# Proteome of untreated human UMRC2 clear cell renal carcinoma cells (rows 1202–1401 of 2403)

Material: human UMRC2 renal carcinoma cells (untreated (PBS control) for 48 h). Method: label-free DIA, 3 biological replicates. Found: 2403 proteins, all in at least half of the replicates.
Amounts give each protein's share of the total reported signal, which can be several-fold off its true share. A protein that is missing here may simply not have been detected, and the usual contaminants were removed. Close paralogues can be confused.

{"Gene name": "ALDH1B1", "Protein name": "Aldehyde dehydrogenase X, mitochondrial", "Abundance (ppm)": 79}
{"Gene name": "HP1BP3", "Protein name": "Heterochromatin protein 1-binding protein 3", "Abundance (ppm)": 79}
{"Gene name": "SLC25A24", "Protein name": "Mitochondrial adenyl nucleotide antiporter SLC25A24", "Abundance (ppm)": 79}
{"Gene name": "SF3A3", "Protein name": "Splicing factor 3A subunit 3", "Abundance (ppm)": 78}
{"Gene name": "SH3BGRL3", "Protein name": "SH3 domain-binding glutamic acid-rich-like protein 3", "Abundance (ppm)": 78}
{"Gene name": "STOM", "Protein name": "Stomatin", "Abundance (ppm)": 78}
{"Gene name": "TBL1XR1", "Protein name": "F-box-like/WD repeat-containing protein TBL1XR1", "Abundance (ppm)": 78}
{"Gene name": "SMU1", "Protein name": "WD40 repeat-containing protein SMU1", "Abundance (ppm)": 77}
{"Gene name": "SEC61B", "Protein name": "Protein transport protein Sec61 subunit beta", "Abundance (ppm)": 77}
{"Gene name": "NUP98", "Protein name": "Nuclear pore complex protein Nup98-Nup96", "Abundance (ppm)": 77}
{"Gene name": "PCK2", "Protein name": "Phosphoenolpyruvate carboxykinase [GTP], mitochondrial", "Abundance (ppm)": 77}
{"Gene name": "SUMF2", "Protein name": "Inactive C-alpha-formylglycine-generating enzyme 2", "Abundance (ppm)": 77}
{"Gene name": "PGAM5", "Protein name": "Serine/threonine-protein phosphatase PGAM5, mitochondrial", "Abundance (ppm)": 77}
{"Gene name": "SRPRB", "Protein name": "Signal recognition particle receptor subunit beta", "Abundance (ppm)": 77}
{"Gene name": "API5", "Protein name": "Apoptosis inhibitor 5", "Abundance (ppm)": 77}
{"Gene name": "PFAS", "Protein name": "Phosphoribosylformylglycinamidine synthase", "Abundance (ppm)": 77}
{"Gene name": "PLEKHA5", "Protein name": "Pleckstrin homology domain-containing family A member 5", "Abundance (ppm)": 77}
{"Gene name": "LNPK", "Protein name": "Endoplasmic reticulum junction formation protein lunapark", "Abundance (ppm)": 77}
{"Gene name": "PTCD3", "Protein name": "Small ribosomal subunit protein mS39", "Abundance (ppm)": 77}
{"Gene name": "EIF3G", "Protein name": "Eukaryotic translation initiation factor 3 subunit G", "Abundance (ppm)": 77}
{"Gene name": "ADAR", "Protein name": "Double-stranded RNA-specific adenosine deaminase", "Abundance (ppm)": 76}
{"Gene name": "ATP6V1C1", "Protein name": "V-type proton ATPase subunit C 1", "Abundance (ppm)": 76}
{"Gene name": "RBM3", "Protein name": "RNA-binding protein 3", "Abundance (ppm)": 76}
{"Gene name": "RFC2", "Protein name": "Replication factor C subunit 2", "Abundance (ppm)": 76}
{"Gene name": "TBRG4", "Protein name": "FAST kinase domain-containing protein 4", "Abundance (ppm)": 76}
{"Gene name": "RPS6KA3", "Protein name": "Ribosomal protein S6 kinase alpha-3", "Abundance (ppm)": 76}
{"Gene name": "PDAP1", "Protein name": "28 kDa heat- and acid-stable phosphoprotein", "Abundance (ppm)": 76}
{"Gene name": "BCCIP", "Protein name": "BRCA2 and CDKN1A-interacting protein", "Abundance (ppm)": 75}
{"Gene name": "P3H1", "Protein name": "Prolyl 3-hydroxylase 1", "Abundance (ppm)": 75}
{"Gene name": "MLEC", "Protein name": "Malectin", "Abundance (ppm)": 75}
{"Gene name": "CTSA", "Protein name": "Lysosomal protective protein", "Abundance (ppm)": 75}
{"Gene name": "NCAPD2", "Protein name": "Condensin complex subunit 1", "Abundance (ppm)": 75}
{"Gene name": "FAM98B", "Protein name": "Protein FAM98B", "Abundance (ppm)": 74}
{"Gene name": "NUP88", "Protein name": "Nuclear pore complex protein Nup88", "Abundance (ppm)": 74}
{"Gene name": "COPS4", "Protein name": "COP9 signalosome complex subunit 4", "Abundance (ppm)": 74}
{"Gene name": "COPE", "Protein name": "Coatomer subunit epsilon", "Abundance (ppm)": 74}
{"Gene name": "HMGB2", "Protein name": "High mobility group protein B2", "Abundance (ppm)": 74}
{"Gene name": "RPS29", "Protein name": "Small ribosomal subunit protein uS14", "Abundance (ppm)": 74}
{"Gene name": "PPP5C", "Protein name": "Serine/threonine-protein phosphatase 5", "Abundance (ppm)": 74}
{"Gene name": "MTHFD1L", "Protein name": "Monofunctional C1-tetrahydrofolate synthase, mitochondrial", "Abundance (ppm)": 74}
{"Gene name": "SPR", "Protein name": "Sepiapterin reductase", "Abundance (ppm)": 74}
{"Gene name": "TFAM", "Protein name": "Transcription factor A, mitochondrial", "Abundance (ppm)": 73}
{"Gene name": "CTNND1", "Protein name": "Catenin delta-1", "Abundance (ppm)": 73}
{"Gene name": "NUDCD1", "Protein name": "NudC domain-containing protein 1", "Abundance (ppm)": 73}
{"Gene name": "NCLN", "Protein name": "BOS complex subunit NCLN", "Abundance (ppm)": 73}
{"Gene name": "SPART", "Protein name": "Spartin", "Abundance (ppm)": 73}
{"Gene name": "UBFD1", "Protein name": "Ubiquitin domain-containing protein UBFD1", "Abundance (ppm)": 73}
{"Gene name": "ARF5", "Protein name": "ADP-ribosylation factor 5", "Abundance (ppm)": 73}
{"Gene name": "GRWD1", "Protein name": "Glutamate-rich WD repeat-containing protein 1", "Abundance (ppm)": 73}
{"Gene name": "MRPS34", "Protein name": "Small ribosomal subunit protein mS34", "Abundance (ppm)": 72}
{"Gene name": "LPCAT1", "Protein name": "Lysophosphatidylcholine acyltransferase 1", "Abundance (ppm)": 72}
{"Gene name": "MYG1", "Protein name": "MYG1 exonuclease", "Abundance (ppm)": 72}
{"Gene name": "DYNC1LI2", "Protein name": "Cytoplasmic dynein 1 light intermediate chain 2", "Abundance (ppm)": 72}
{"Gene name": "TCERG1", "Protein name": "Transcription elongation regulator 1", "Abundance (ppm)": 72}
{"Gene name": "TIMM13", "Protein name": "Mitochondrial import inner membrane translocase subunit Tim13", "Abundance (ppm)": 72}
{"Gene name": "CSNK2B", "Protein name": "Casein kinase II subunit beta", "Abundance (ppm)": 72}
{"Gene name": "ZC3HAV1", "Protein name": "Zinc finger CCCH-type antiviral protein 1", "Abundance (ppm)": 72}
{"Gene name": "BZW2", "Protein name": "eIF5-mimic protein 1", "Abundance (ppm)": 71}
{"Gene name": "SLC25A12", "Protein name": "Electrogenic aspartate/glutamate antiporter SLC25A12, mitochondrial", "Abundance (ppm)": 71}
{"Gene name": "SLC16A1", "Protein name": "Monocarboxylate transporter 1", "Abundance (ppm)": 71}
{"Gene name": "HNRNPH2", "Protein name": "Heterogeneous nuclear ribonucleoprotein H2", "Abundance (ppm)": 71}
{"Gene name": "ATP5PD", "Protein name": "ATP synthase peripheral stalk subunit d, mitochondrial", "Abundance (ppm)": 71}
{"Gene name": "GNAI3", "Protein name": "Guanine nucleotide-binding protein G(i) subunit alpha-3", "Abundance (ppm)": 70}
{"Gene name": "MAVS", "Protein name": "Mitochondrial antiviral-signaling protein", "Abundance (ppm)": 70}
{"Gene name": "PTK2", "Protein name": "Focal adhesion kinase 1", "Abundance (ppm)": 70}
{"Gene name": "DYNC1LI1", "Protein name": "Cytoplasmic dynein 1 light intermediate chain 1", "Abundance (ppm)": 70}
{"Gene name": "LSM7", "Protein name": "U6 snRNA-associated Sm-like protein LSm7", "Abundance (ppm)": 70}
{"Gene name": "ILVBL", "Protein name": "2-hydroxyacyl-CoA lyase 2", "Abundance (ppm)": 70}
{"Gene name": "CYC1", "Protein name": "Cytochrome c1, heme protein, mitochondrial", "Abundance (ppm)": 70}
{"Gene name": "ISOC1", "Protein name": "Isochorismatase domain-containing protein 1", "Abundance (ppm)": 70}
{"Gene name": "BANF1", "Protein name": "Barrier-to-autointegration factor", "Abundance (ppm)": 70}
{"Gene name": "PTGES2", "Protein name": "Prostaglandin E synthase 2", "Abundance (ppm)": 70}
{"Gene name": "DSP", "Protein name": "Desmoplakin", "Abundance (ppm)": 69}
{"Gene name": "DYNLRB1", "Protein name": "Dynein light chain roadblock-type 1", "Abundance (ppm)": 69}
{"Gene name": "LRP2", "Protein name": "Low-density lipoprotein receptor-related protein 2", "Abundance (ppm)": 69}
{"Gene name": "NUCB1", "Protein name": "Nucleobindin-1", "Abundance (ppm)": 69}
{"Gene name": "CHCHD3", "Protein name": "MICOS complex subunit MIC19", "Abundance (ppm)": 69}
{"Gene name": "CHMP4B", "Protein name": "Charged multivesicular body protein 4b", "Abundance (ppm)": 69}
{"Gene name": "DHCR24", "Protein name": "Delta(24)-sterol reductase", "Abundance (ppm)": 69}
{"Gene name": "ENOPH1", "Protein name": "Enolase-phosphatase E1", "Abundance (ppm)": 69}
{"Gene name": "ACO1", "Protein name": "Cytoplasmic aconitate hydratase", "Abundance (ppm)": 69}
{"Gene name": "SNX9", "Protein name": "Sorting nexin-9", "Abundance (ppm)": 69}
{"Gene name": "DNAJC13", "Protein name": "DnaJ homolog subfamily C member 13", "Abundance (ppm)": 69}
{"Gene name": "PTDSS1", "Protein name": "Phosphatidylserine synthase 1", "Abundance (ppm)": 68}
{"Gene name": "LRRFIP1", "Protein name": "Leucine-rich repeat flightless-interacting protein 1", "Abundance (ppm)": 68}
{"Gene name": "SARS2", "Protein name": "Serine--tRNA ligase, mitochondrial", "Abundance (ppm)": 68}
{"Gene name": "CTSZ", "Protein name": "Cathepsin Z", "Abundance (ppm)": 68}
{"Gene name": "PPT1", "Protein name": "Palmitoyl-protein thioesterase 1", "Abundance (ppm)": 68}
{"Gene name": "UAP1L1", "Protein name": "UDP-N-acetylhexosamine pyrophosphorylase-like protein 1", "Abundance (ppm)": 68}
{"Gene name": "RRAS2", "Protein name": "Ras-related protein R-Ras2", "Abundance (ppm)": 68}
{"Gene name": "GRB2", "Protein name": "Growth factor receptor-bound protein 2", "Abundance (ppm)": 68}
{"Gene name": "SUMO1", "Protein name": "Small ubiquitin-related modifier 1", "Abundance (ppm)": 68}
{"Gene name": "PSPC1", "Protein name": "Paraspeckle component 1", "Abundance (ppm)": 68}
{"Gene name": "PPCS", "Protein name": "Phosphopantothenate--cysteine ligase", "Abundance (ppm)": 67}
{"Gene name": "ATL3", "Protein name": "Atlastin-3", "Abundance (ppm)": 67}
{"Gene name": "BAG3", "Protein name": "BAG family molecular chaperone regulator 3", "Abundance (ppm)": 67}
{"Gene name": "PMPCA", "Protein name": "Mitochondrial-processing peptidase subunit alpha", "Abundance (ppm)": 67}
{"Gene name": "ECHDC1", "Protein name": "Ethylmalonyl-CoA decarboxylase", "Abundance (ppm)": 67}
{"Gene name": "PTPN1", "Protein name": "Tyrosine-protein phosphatase non-receptor type 1", "Abundance (ppm)": 67}
{"Gene name": "TOR1AIP1", "Protein name": "Torsin-1A-interacting protein 1", "Abundance (ppm)": 66}
{"Gene name": "SRP54", "Protein name": "Signal recognition particle subunit SRP54", "Abundance (ppm)": 66}
{"Gene name": "DCTN1", "Protein name": "Dynactin subunit 1", "Abundance (ppm)": 66}
{"Gene name": "CBX5", "Protein name": "Chromobox protein homolog 5", "Abundance (ppm)": 66}
{"Gene name": "CLINT1", "Protein name": "Clathrin interactor 1", "Abundance (ppm)": 66}
{"Gene name": "FKBP15", "Protein name": "FK506-binding protein 15", "Abundance (ppm)": 65}
{"Gene name": "ITGA3", "Protein name": "Integrin alpha-3", "Abundance (ppm)": 65}
{"Gene name": "MARCKS", "Protein name": "Myristoylated alanine-rich C-kinase substrate", "Abundance (ppm)": 65}
{"Gene name": "TRAM1", "Protein name": "Translocating chain-associated membrane protein 1", "Abundance (ppm)": 65}
{"Gene name": "MYO1E", "Protein name": "Unconventional myosin-Ie", "Abundance (ppm)": 65}
{"Gene name": "HPCAL1", "Protein name": "Hippocalcin-like protein 1", "Abundance (ppm)": 65}
{"Gene name": "NSDHL", "Protein name": "Sterol-4-alpha-carboxylate 3-dehydrogenase, decarboxylating", "Abundance (ppm)": 64}
{"Gene name": "ERLIN2", "Protein name": "Erlin-2", "Abundance (ppm)": 64}
{"Gene name": "PFDN5", "Protein name": "Prefoldin subunit 5", "Abundance (ppm)": 64}
{"Gene name": "SH3BGRL", "Protein name": "Adapter SH3BGRL", "Abundance (ppm)": 64}
{"Gene name": "ELOB", "Protein name": "Elongin-B", "Abundance (ppm)": 64}
{"Gene name": "SUCLG1", "Protein name": "Succinate--CoA ligase [ADP/GDP-forming] subunit alpha, mitochondrial", "Abundance (ppm)": 63}
{"Gene name": "EHD1", "Protein name": "EH domain-containing protein 1", "Abundance (ppm)": 63}
{"Gene name": "TPM4", "Protein name": "Tropomyosin alpha-4 chain", "Abundance (ppm)": 63}
{"Gene name": "ABCF2", "Protein name": "ATP-binding cassette sub-family F member 2", "Abundance (ppm)": 63}
{"Gene name": "PLOD3", "Protein name": "Multifunctional procollagen lysine hydroxylase and glycosyltransferase LH3", "Abundance (ppm)": 63}
{"Gene name": "DPM1", "Protein name": "Dolichol-phosphate mannosyltransferase subunit 1", "Abundance (ppm)": 63}
{"Gene name": "PHPT1", "Protein name": "14 kDa phosphohistidine phosphatase", "Abundance (ppm)": 63}
{"Gene name": "PCNP", "Protein name": "PEST proteolytic signal-containing nuclear protein", "Abundance (ppm)": 63}
{"Gene name": "VAPA", "Protein name": "Vesicle-associated membrane protein-associated protein A", "Abundance (ppm)": 63}
{"Gene name": "HEXA", "Protein name": "Beta-hexosaminidase subunit alpha", "Abundance (ppm)": 63}
{"Gene name": "RBBP7", "Protein name": "Histone-binding protein RBBP7", "Abundance (ppm)": 63}
{"Gene name": "RTRAF", "Protein name": "RNA transcription, translation and transport factor protein", "Abundance (ppm)": 63}
{"Gene name": "ANXA7", "Protein name": "Annexin A7", "Abundance (ppm)": 63}
{"Gene name": "ELOC", "Protein name": "Elongin-C", "Abundance (ppm)": 62}
{"Gene name": "CSNK1A1", "Protein name": "Casein kinase I isoform alpha", "Abundance (ppm)": 62}
{"Gene name": "XPNPEP1", "Protein name": "Xaa-Pro aminopeptidase 1", "Abundance (ppm)": 62}
{"Gene name": "HTATIP2", "Protein name": "Protein HTATIP2", "Abundance (ppm)": 62}
{"Gene name": "RNF40", "Protein name": "E3 ubiquitin-protein ligase BRE1B", "Abundance (ppm)": 62}
{"Gene name": "PPIC", "Protein name": "Peptidyl-prolyl cis-trans isomerase C", "Abundance (ppm)": 62}
{"Gene name": "PITRM1", "Protein name": "Presequence protease, mitochondrial", "Abundance (ppm)": 62}
{"Gene name": "ACAD11", "Protein name": "Acyl-CoA dehydrogenase family member 11", "Abundance (ppm)": 62}
{"Gene name": "DHX30", "Protein name": "ATP-dependent RNA helicase DHX30", "Abundance (ppm)": 62}
{"Gene name": "ELAC2", "Protein name": "Zinc phosphodiesterase ELAC protein 2", "Abundance (ppm)": 62}
{"Gene name": "RPS15", "Protein name": "Small ribosomal subunit protein uS19", "Abundance (ppm)": 62}
{"Gene name": "ENTPD5", "Protein name": "Nucleoside diphosphate phosphatase ENTPD5", "Abundance (ppm)": 62}
{"Gene name": "CUL1", "Protein name": "Cullin-1", "Abundance (ppm)": 62}
{"Gene name": "SRM", "Protein name": "Spermidine synthase", "Abundance (ppm)": 62}
{"Gene name": "NQO2", "Protein name": "Ribosyldihydronicotinamide dehydrogenase [quinone]", "Abundance (ppm)": 62}
{"Gene name": "PTMS", "Protein name": "Parathymosin", "Abundance (ppm)": 62}
{"Gene name": "AP1B1", "Protein name": "AP-1 complex subunit beta-1", "Abundance (ppm)": 62}
{"Gene name": "RAB18", "Protein name": "Ras-related protein Rab-18", "Abundance (ppm)": 62}
{"Gene name": "NDUFA8", "Protein name": "NADH dehydrogenase [ubiquinone] 1 alpha subcomplex subunit 8", "Abundance (ppm)": 61}
{"Gene name": "WASF2", "Protein name": "Actin-binding protein WASF2", "Abundance (ppm)": 61}
{"Gene name": "AAAS", "Protein name": "Aladin", "Abundance (ppm)": 61}
{"Gene name": "TIAL1", "Protein name": "Nucleolysin TIAR", "Abundance (ppm)": 61}
{"Gene name": "THOP1", "Protein name": "Thimet oligopeptidase", "Abundance (ppm)": 61}
{"Gene name": "CZIB", "Protein name": "CXXC motif containing zinc binding protein", "Abundance (ppm)": 61}
{"Gene name": "GCLC", "Protein name": "Glutamate--cysteine ligase catalytic subunit", "Abundance (ppm)": 61}
{"Gene name": "EIF1AX", "Protein name": "Eukaryotic translation initiation factor 1A, X-chromosomal", "Abundance (ppm)": 60}
{"Gene name": "TOP2B", "Protein name": "DNA topoisomerase 2-beta", "Abundance (ppm)": 60}
{"Gene name": "HEATR1", "Protein name": "HEAT repeat-containing protein 1", "Abundance (ppm)": 60}
{"Gene name": "RBM25", "Protein name": "RNA-binding protein 25", "Abundance (ppm)": 60}
{"Gene name": "ARL3", "Protein name": "ADP-ribosylation factor-like protein 3", "Abundance (ppm)": 59}
{"Gene name": "HSD17B11", "Protein name": "Estradiol 17-beta-dehydrogenase 11", "Abundance (ppm)": 59}
{"Gene name": "PRPF4", "Protein name": "U4/U6 small nuclear ribonucleoprotein Prp4", "Abundance (ppm)": 59}
{"Gene name": "ATP6V0D1", "Protein name": "V-type proton ATPase subunit d 1", "Abundance (ppm)": 59}
{"Gene name": "PLPBP", "Protein name": "Pyridoxal phosphate homeostasis protein", "Abundance (ppm)": 59}
{"Gene name": "PICALM", "Protein name": "Phosphatidylinositol-binding clathrin assembly protein", "Abundance (ppm)": 59}
{"Gene name": "MAIP1", "Protein name": "m-AAA protease-interacting protein 1, mitochondrial", "Abundance (ppm)": 58}
{"Gene name": "ERAP1", "Protein name": "Endoplasmic reticulum aminopeptidase 1", "Abundance (ppm)": 58}
{"Gene name": "SH3GL1", "Protein name": "Endophilin-A2", "Abundance (ppm)": 58}
{"Gene name": "SART3", "Protein name": "Spliceosome associated factor 3, U4/U6 recycling protein", "Abundance (ppm)": 58}
{"Gene name": "TMED2", "Protein name": "Transmembrane emp24 domain-containing protein 2", "Abundance (ppm)": 58}
{"Gene name": "EIF4G3", "Protein name": "Eukaryotic translation initiation factor 4 gamma 3", "Abundance (ppm)": 58}
{"Gene name": "PAIP1", "Protein name": "Polyadenylate-binding protein-interacting protein 1", "Abundance (ppm)": 57}
{"Gene name": "SRSF11", "Protein name": "Serine/arginine-rich splicing factor 11", "Abundance (ppm)": 57}
{"Gene name": "METAP1", "Protein name": "Methionine aminopeptidase 1", "Abundance (ppm)": 57}
{"Gene name": "GATD3", "Protein name": "Glutamine amidotransferase-like class 1 domain-containing protein 3, mitochondrial", "Abundance (ppm)": 57}
{"Gene name": "MYO6", "Protein name": "Unconventional myosin-VI", "Abundance (ppm)": 57}
{"Gene name": "CCAR1", "Protein name": "Cell division cycle and apoptosis regulator protein 1", "Abundance (ppm)": 57}
{"Gene name": "HCCS", "Protein name": "Holocytochrome c-type synthase", "Abundance (ppm)": 57}
{"Gene name": "CHCHD2", "Protein name": "Coiled-coil-helix-coiled-coil-helix domain-containing protein 2", "Abundance (ppm)": 56}
{"Gene name": "RPA2", "Protein name": "Replication protein A 32 kDa subunit", "Abundance (ppm)": 56}
{"Gene name": "MRPS22", "Protein name": "Small ribosomal subunit protein mS22", "Abundance (ppm)": 56}
{"Gene name": "TBC1D15", "Protein name": "TBC1 domain family member 15", "Abundance (ppm)": 56}
{"Gene name": "PTBP3", "Protein name": "Polypyrimidine tract-binding protein 3", "Abundance (ppm)": 56}
{"Gene name": "MRPS31", "Protein name": "Small ribosomal subunit protein mS31", "Abundance (ppm)": 56}
{"Gene name": "KTN1", "Protein name": "Kinectin", "Abundance (ppm)": 56}
{"Gene name": "UBXN7", "Protein name": "UBX domain-containing protein 7", "Abundance (ppm)": 56}
{"Gene name": "NDUFS7", "Protein name": "NADH dehydrogenase [ubiquinone] iron-sulfur protein 7, mitochondrial", "Abundance (ppm)": 56}
{"Gene name": "TMED5", "Protein name": "Transmembrane emp24 domain-containing protein 5", "Abundance (ppm)": 56}
{"Gene name": "CAP2", "Protein name": "Adenylyl cyclase-associated protein 2", "Abundance (ppm)": 56}
{"Gene name": "NUTF2", "Protein name": "Nuclear transport factor 2", "Abundance (ppm)": 56}
{"Gene name": "SCFD1", "Protein name": "Sec1 family domain-containing protein 1", "Abundance (ppm)": 56}
{"Gene name": "PDLIM7", "Protein name": "PDZ and LIM domain protein 7", "Abundance (ppm)": 55}
{"Gene name": "TPP2", "Protein name": "Tripeptidyl-peptidase 2", "Abundance (ppm)": 55}
{"Gene name": "SHTN1", "Protein name": "Shootin-1", "Abundance (ppm)": 55}
{"Gene name": "IPO4", "Protein name": "Importin-4", "Abundance (ppm)": 55}
{"Gene name": "RO60", "Protein name": "RNA-binding protein RO60", "Abundance (ppm)": 55}
{"Gene name": "STK39", "Protein name": "STE20/SPS1-related proline-alanine-rich protein kinase", "Abundance (ppm)": 55}
{"Gene name": "DDX47", "Protein name": "Probable ATP-dependent RNA helicase DDX47", "Abundance (ppm)": 55}
{"Gene name": "ADRM1", "Protein name": "Proteasomal ubiquitin receptor ADRM1", "Abundance (ppm)": 55}
{"Gene name": "UQCRB", "Protein name": "Cytochrome b-c1 complex subunit 7", "Abundance (ppm)": 55}
{"Gene name": "THUMPD1", "Protein name": "THUMP domain-containing protein 1", "Abundance (ppm)": 55}
{"Gene name": "CELF1", "Protein name": "CUGBP Elav-like family member 1", "Abundance (ppm)": 54}